Vacuole membrane protein 1 (Vmp1), Mus musculus

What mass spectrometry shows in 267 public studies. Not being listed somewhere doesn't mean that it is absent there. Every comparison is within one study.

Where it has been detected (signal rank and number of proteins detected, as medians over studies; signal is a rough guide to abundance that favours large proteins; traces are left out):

- cardiomyocytes — rank 1200 of 5500 (1 study)
- Neuro-2a cells — rank 1400 of 7200 (2 studies, 1300 to 1400)
- pancreas — rank 1400 of 7400 (2 studies, 1100 to 1700)
- Paneth cells — rank 1300 of 4600 (1 study)
- forebrain excitatory neurons — rank 1400 of 4700 (1 study)
- E0771 cells — rank 1700 of 6000 (1 study)
- ileum — rank 1700 of 6100 (1 study)
- primary neurons — rank 2100 of 9200 (1 study)
- quadriceps muscle — rank 1200 of 3100 (3 studies, 350 to 1900)
- spinal cord stem cell cultures — rank 1900 of 7700 (1 study)
- lymph node fibroblastic reticular cells — rank 1200 of 2800 (1 study)
- tibialis anterior muscle — rank 1100 of 2400 (2 studies, 540 to 1700)
- Paneth cells (Mus musculus with Salmonella enterica) — rank 1600 of 4600 (1 study)
- small cell lung cancer cells — rank 1800 of 5700 (1 study)
- pancreatic cancer organoids — rank 1700 of 5100 (1 study)
- lacrimal gland — rank 980 of 1500 (1 study)
- intestinal organoids — rank 1900 of 5300 (2 studies, 1400 to 2500)
- gastrocnemius muscle — rank 1800 of 4700 (2 studies, 1800 to 1900)
- cerebral cortex — rank 2200 of 6800 (6 studies, 1400 to 5600)
- triceps brachii muscle — rank 1200 of 2000 (1 study)
- kidney tubules — rank 2200 of 6100 (2 studies, 2100 to 2200)
- pancreatic cancer cells — rank 2400 of 7100 (1 study)
- hepatocytes — rank 1800 of 4200 (2 studies, 1200 to 2400)
- cardiac endothelial cells — rank 1300 of 2100 (1 study)
- spermatocytes — rank 2400 of 7000 (1 study)
- small intestine — rank 2300 of 6000 (2 studies, 1900 to 2700)
- cortex — rank 2400 of 6700 (1 study)
- Pfa1 cells — rank 1900 of 4100 (1 study)
- tenocytes — rank 2300 of 6200 (1 study)
- cortical neurons — rank 2400 of 6500 (2 studies, 2300 to 2500)
- cerebellum — rank 2300 of 6000 (5 studies, 1800 to 4700)
- embryonic fibroblasts — rank 2400 of 6400 (16 studies, middle half 1900 to 3600)
- RAW264.7 cells — rank 2400 of 6200 (1 study)
- pancreatic islets — rank 2800 of 8400 (3 studies, 2700 to 2900)
- blastocyst — rank 2200 of 5100 (2 studies, 1900 to 2400)
- skeletal muscle — rank 1900 of 3800 (7 studies, 1100 to 3600)
- dorsal root ganglion — rank 2900 of 8800 (2 studies, 2500 to 3300)
- CD4+ T cells — rank 2700 of 7500 (2 studies, 1700 to 3800)
- cardiac outflow tract — rank 2500 of 6200 (1 study)
- MEF cells — rank 2300 of 5100 (1 study)
- cortico-hippocampal neurons — rank 1900 of 3800 (1 study)
- C2C12 cells — rank 2700 of 7200 (1 study)
- mIMCD-3 cells — rank 2200 of 4700 (1 study)
- brain endothelial cells — rank 2400 of 5500 (3 studies, 2200 to 2400)
- immortalized macrophages — rank 2300 of 4900 (1 study)
- striatum — rank 2400 of 5700 (3 studies, 2400 to 3400)
- kidney — rank 2600 of 6700 (11 studies, middle half 2400 to 3000)
- IMG microglial cells — rank 2900 of 7700 (2 studies, 2000 to 3700)
- J774A.1 cells — rank 2500 of 5900 (1 study)
- gonadal white adipocytes — rank 2900 of 7600 (1 study)
- spinal cord macrophages — rank 3000 of 8400 (1 study)
- small intestine epithelium — rank 2100 of 4200 (2 studies, 1800 to 2500)
- gastric epithelial cells — rank 2200 of 4400 (1 study)
- cultured microglia — rank 2800 of 7000 (1 study)
- hippocampus — rank 2700 of 6600 (10 studies, middle half 2400 to 3500)
- cancer-associated fibroblasts — rank 2500 of 5500 (1 study)
- morula — rank 2200 of 4300 (2 studies, 1400 to 3000)
- rectus femoris muscle — rank 1700 of 2700 (1 study)
- proximal colon — rank 2700 of 5900 (1 study)
- intestine — rank 3000 of 7600 (3 studies, 2600 to 3100)
- microglia — rank 2900 of 6700 (6 studies, 1500 to 3400)
- liver — rank 2600 of 5500 (46 studies, middle half 2000 to 2900)
- MII oocytes — rank 2600 of 5200 (2 studies, 1600 to 3600)
- BV-2 cells — rank 3000 of 7100 (2 studies, 2700 to 3400)
- astrocytes — rank 2800 of 6200 (1 study)
- retina — rank 2800 of 6100 (5 studies, 2400 to 3700)
- paw skin — rank 3000 of 6900 (2 studies, 2700 to 3400)
- immortalized bone marrow-derived macrophages — rank 2900 of 6300 (1 study)
- ovary — rank 3300 of 7900 (1 study)
- tendon — rank 2200 of 3600 (1 study)
- muscle — rank 2200 of 3500 (1 study)
- mixed forebrain culture — rank 2100 of 3300 (1 study)
- epididymal white adipose tissue — rank 2900 of 6200 (3 studies, 2900 to 3800)
- colon epithelial cells — rank 2300 of 3900 (2 studies, 2000 to 2700)
- jejunum — rank 3300 of 7600 (2 studies, 2100 to 4400)
- heart — rank 3000 of 6200 (4 studies, 1900 to 3500)
- macrophages — rank 2800 of 5500 (2 studies, 2200 to 3300)
- primary myoblasts — rank 2500 of 4100 (1 study)
- subcutaneous adipose tissue — rank 3600 of 8700 (1 study)
- visceral adipose tissue — rank 3700 of 8700 (1 study)
- pancreatic epithelial cells — rank 2900 of 5400 (1 study)
- γδT17 cells — rank 3100 of 6100 (1 study)
- brown adipose tissue — rank 3100 of 6100 (3 studies, 2600 to 4000)
- hematopoietic progenitor cells — rank 3300 of 6600 (1 study)
- fibroblasts — rank 2800 of 4800 (1 study)
- late 2-cell embryo — rank 2900 of 5200 (2 studies, 2300 to 3500)
- brainstem — rank 2800 of 5000 (2 studies, 2000 to 3700)
- Hoxb8 progenitor cells — rank 2800 of 4800 (1 study)
- muscle stem cells — rank 3400 of 6900 (1 study)
- corpus callosum — rank 2900 of 5100 (2 studies, 2400 to 3500)
- soleus muscle — rank 2900 of 5000 (3 studies, 2500 to 3400)
- brain — rank 3300 of 6300 (16 studies, middle half 2800 to 3700)
- lung — rank 3500 of 7000 (7 studies, 2000 to 5300)
- gastruloids — rank 3100 of 5500 (1 study)
- Hoxb8-derived neutrophils — rank 2600 of 3900 (1 study)
- sciatic nerve — rank 3600 of 7100 (2 studies, 3100 to 4000)
- calvarial osteoblasts — rank 3000 of 4800 (1 study)
- Th2 cells — rank 3600 of 7100 (1 study)
- MutuDC cells — rank 3400 of 6400 (1 study)
- distal colon — rank 3300 of 6000 (1 study)
- adipose tissue — rank 3500 of 6500 (1 study)
- hypothalamus — rank 3600 of 6700 (4 studies, 1800 to 4900)
- T cells — rank 3700 of 7400 (1 study)
- primary hepatocytes — rank 3000 of 4900 (2 studies, 2900 to 3200)
- embryonic stem cells — rank 3200 of 5300 (4 studies, 3000 to 3300)
- neural stem cells — rank 2800 of 4000 (3 studies, 1800 to 4200)
- spinal cord — rank 3200 of 5100 (2 studies, 1600 to 4800)
- Hepa 1-6 cells — rank 3900 of 7800 (1 study)
- activated B cells — rank 4000 of 7800 (2 studies, 3500 to 4500)
- intestinal epithelial cells — rank 3900 of 7300 (1 study)
- cytotoxic T cells — rank 3700 of 6600 (3 studies, 3600 to 4600)
- bEnd.3 cells — rank 3500 of 5600 (1 study)
- spleen — rank 4300 of 8300 (5 studies, 2600 to 4600)
- colon — rank 4300 of 8200 (2 studies, 3700 to 4800)
- NIH-3T3 cells — rank 4000 of 6800 (3 studies, 2800 to 4600)
- LM3 cells — rank 3700 of 5800 (1 study)
- CD8+ T cells — rank 4100 of 7000 (6 studies, 3400 to 5200)
- blood progenitor cells — rank 4500 of 8300 (1 study)
- stomach — rank 4300 of 7700 (3 studies, 3000 to 4400)
- neural progenitor cells — rank 3900 of 6300 (1 study)
- AML cells — rank 3800 of 5600 (1 study)
- bone marrow-derived macrophages — rank 4000 of 6200 (5 studies, 2000 to 4200)
- testis — rank 4900 of 9500 (2 studies, 3200 to 6700)
- thalamus — rank 4700 of 8800 (1 study)
- NSC-34 cells — rank 4000 of 6300 (1 study)
- peritoneal macrophages — rank 4300 of 6800 (1 study)
- mast cells — rank 4200 of 6600 (1 study)
- cortical astrocytes — rank 4400 of 6500 (1 study)
- splenic red pulp macrophages — rank 4400 of 6400 (1 study)
- thoracic aorta — rank 5000 of 7900 (1 study)
- hippocampal neurons — rank 5000 of 8000 (1 study)
- hepatoma cells — rank 5300 of 8600 (1 study)
- glomeruli — rank 6800 of 9700 (1 study)

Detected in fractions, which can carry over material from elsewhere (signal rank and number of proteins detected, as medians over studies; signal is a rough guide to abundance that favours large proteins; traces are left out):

- mesothelial cells, membranes — rank 910 of 6000 (1 study)
- small intestinal epithelial cells, membranes — rank 960 of 6400 (1 study)
- J774 macrophages, light membranes — rank 870 of 3100 (1 study)
- hepatic stellate cells, membranes — rank 1000 of 3900 (1 study)
- bone marrow, membranes — rank 1600 of 8500 (1 study)

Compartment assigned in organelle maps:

- endoplasmic reticulum — cortical neurons, primary neurons

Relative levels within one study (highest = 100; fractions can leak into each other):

- liver 100, kidney 67, brain 53
- blastocyst 100, 8-cell embryo 49, morula 42, late 2-cell embryo 31, down to late 1-cell embryo 28
- small intestine 100, brain 44, stomach 41, lung 38, down to spleen 17
- dorsal spinal cord 100, dorsal root ganglion 60, paw skin 54, sciatic nerve 14
- fractions of neural stem cells: nucleus 100, whole 76, cytosol 30
- fractions of 4T1 cells: 2800 g pellet 100, motile vesicles 64, blebbisomes 48, large extracellular vesicles 36

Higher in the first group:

- 8-cell embryo vs 4-cell embryo [mouse oocytes and preimplantation embryos]: 1.7x (n=3)
- LPS + IL-4 stimulation vs naive [primary B cells from mouse lymph nodes, activated in culture]: 4.6x (n=3)
- activated vs naive [primary B cells from mouse lymph nodes]: 1.9x (n=3)
- LPS and IL-4 (24 h) vs naive [CD19+ B cells sorted from lymph nodes of adult C57BL/6 mice]: 2x (n=3)
- TLR9 ligand added vs none, in wild-type B cells stimulated with anti-IgM and anti-CD40 [splenic CD23+ B cells from mice, purified and stimulated in vitro]: 2x (n=4)
- TLR9 ligand added vs none, in Rock1 knockout B cells stimulated with anti-IgM and anti-CD40 [splenic CD23+ B cells from mice, purified and stimulated in vitro]: 2x (n=4)
- anti-CD40 + IL-4 (40 h) vs naive [B cells purified from lymph nodes of adult C57BL/6 mice]: 2.1x (n=3)
- anti-IgM + anti-CD40 + IL-4 (40 h) vs naive [B cells purified from lymph nodes of adult C57BL/6 mice]: 1.6x (n=3)
- anti-IgM + IL-4 (40 h) vs naive [B cells purified from lymph nodes of adult C57BL/6 mice]: 1.7x (n=3)
- blastocyst vs full-grown oocyte [blastocysts from C57BL/6J female x PWK/PhJ male mice, cultured in vitro from 8-cell embryos vs full-grown oocytes of C57BL/6J female mice]: 1.8x (n=2)
- Compound 27 Elovl1 inhibitor (5 days) vs vehicle [cytoplasmic fraction of bone marrow cells from INR leukemic mice co-cultured with bone marrow endothelial cells]: 1.6x (n=3)
- CD3/CD28 activation for 24 h vs non-stimulated, empty vector [primary CD4+ T cells from mice transduced with an empty vector]: 1.6x (n=4)
- CD3/CD28 activation for 48 h vs non-stimulated, empty vector [primary CD4+ T cells from mice transduced with an empty vector]: 1.9x (n=4)
- CD3/CD28 stimulation for 48 h vs not stimulated, Foxk1 knockout [CD8+ T cells from wild-type mice]: 1.6x (n=4)
- CYLD-deficient vs wild-type, day 3 of reprogramming [mouse embryonic fibroblasts and early iPSC colonies during reprogramming with Yamanaka factors]: 1.8x (n=3)
- CYLD-deficient vs wild-type, day 4 of reprogramming [mouse embryonic fibroblasts and early iPSC colonies during reprogramming with Yamanaka factors]: 1.6x (n=3)
- differentiated enterocyte-like state (Wnt inhibition with IWP-2) vs crypt-like state (Wnt stimulation with CHIR99021) [mini-gut organoids grown from mouse Lgr5+ intestinal stem cells in Matrigel]: 3.3x (n=3)
- differentiated (Wnt inhibition, IWP-2) vs crypt-like (Wnt stimulation, CHIR99021) [mini-gut organoids grown in Matrigel from mouse Lgr5+ intestinal stem cells]: 3.4x (n=3)
- HPRT1 DsiRNA lipid nanoparticles vs no lipid nanoparticles, LDLR knockout [liver of mice]: 1.7x (n=3)
- high-fat diet with ethanol in drinking water vs untreated [peptidisc membrane protein library from liver of mice]: 3.9x (n=3)
- liver-specific Lonp1 knockout vs wild type [liver of mice]: 1.6x (n=3)
- hepatocyte-specific Atg7 knockout vs control [cytoplasmic fraction of livers from 3-month-old C57BL/6 mice]: 1.9x
- hepatocyte Atg7 knockout with p62 S351A vs control [cytoplasmic fraction of livers from 3-month-old C57BL/6 mice]: 1.6x
- bleomycin vs saline, in Vcan heterozygous mice [lung tissue of mice]: 1.8x (n=3)
- IgE, IL-4 and IL-33 vs untreated [cultured primary mouse mast cells]: 1.7x (n=4)
- osmotic stress (sucrose 450 mosm/L, 24 h) vs control medium, both mock transfected [mouse embryonic fibroblast (MEF) cells]: 2.1x (n=5)
- 24 h 2D culture of primary hepatocytes vs whole liver [primary hepatocytes isolated from liver of adult male C57BL/6NTac mice and 2D-cultured vs liver of adult male C57BL/6NTac mice]: 2.8x (n=8)

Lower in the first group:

- 4 weeks vs 1 week of age [kidney of C57BL/6J mice]: 1.6x (n=10)
- advanced NASH (fibrotic) vs normal [liver of mice]: 1.9x (n=8)
- early pachytene vs zygotene spermatocytes [sorted male germ cells from mouse testis]: 2x (n=3)
- 4 weeks vs 1 week of age [spleen of C57BL/6J mice]: 1.7x (n=10)

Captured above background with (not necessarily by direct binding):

- astrocyte TurboID endfoot pull-down vs tdTomato control pull-down, both PBS-injected [streptavidin pull-downs of biotinylated proteins from isolated cortical blood vessels of adult mice with astrocyte-specific AAV expression]: quantified only in TurboID PBS (n=3)
- photocatalyst CAT-S labeling vs no-catalyst control [streptavidin pull-downs of mitochondrial proximity-labeled proteins from dissociated kidney cells of healthy C57BL/6 mice]: 2.4x (n=3)

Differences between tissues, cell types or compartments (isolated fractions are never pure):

- MoVes vs small EVs [extracellular vesicles from mouse 4T1 breast cancer cells]: quantified only in MoVes (n=3)
- MoVes vs large EVs [extracellular vesicles from mouse 4T1 breast cancer cells]: 1.5x higher (n=3)
- isolated brain endothelial cells vs full brain tissue [Mus musculus]: 2.2x higher (n=4)
- dorsal spinal cord vs dorsal root ganglia [Mus musculus]: 1.7x higher (n=6)
- kidney vs liver, ZT4 [Mus musculus nuclear extract]: 1.6x lower (n=3)
- kidney vs liver, ZT7 [Mus musculus nuclear extract]: 2.3x lower (n=3)
- kidney vs liver, ZT10 [Mus musculus nuclear extract]: 1.8x lower (n=3)
- Lgr5-high cells vs Lgr5-low cells [Mus musculus]: 1.6x lower (n=12)
- liver vs brain [Mus musculus]: 1.9x higher (n=2)
- liver vs brain [Mus musculus]: 1.6x higher (n=2)
- lung vs liver, ZT7 [Mus musculus nuclear extract]: 1.5x lower (n=3)
- lung vs liver, ZT10 [Mus musculus nuclear extract]: 2.7x lower (n=3)

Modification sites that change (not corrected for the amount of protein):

- S23 phosphorylation (Q99KU0): JAK2 V617F vs wild-type JAK2, both untreated [mouse Ba/F3 pro-B cells expressing JAK2]: 2.1x higher (n=4)
- S23 phosphorylation (Q99KU0): quizartinib (24 h) vs untreated [mouse Ba/F3 cells expressing FLT3-ITD with the insertion in the juxtamembrane domain]: 2x lower (n=4)
- S23 phosphorylation (Q99KU0): TrkC D240A;D242A knock-in vs wild type [cortex of 4-6 week-old mice]: 1.6x lower (n=4)
- S23 phosphorylation (Q99KU0): human ULK1 re-expression vs vector control, both starved in HBSS [ULK1/ULK2 double knockout mouse embryonic fibroblasts]: 4.3x higher (n=5)
- S23 phosphorylation (Q99KU0): high KCl (56 mM, 5 min) vs low KCl (5.6 mM, 5 min) [cultured hippocampal neurons from mouse embryos (DIV21)]: 1.9x higher (n=4)
- S23 phosphorylation (Q99KU0): long-acting glucagon analogue vs vehicle, chow diet [liver of mice]: 4.8x higher (n=4)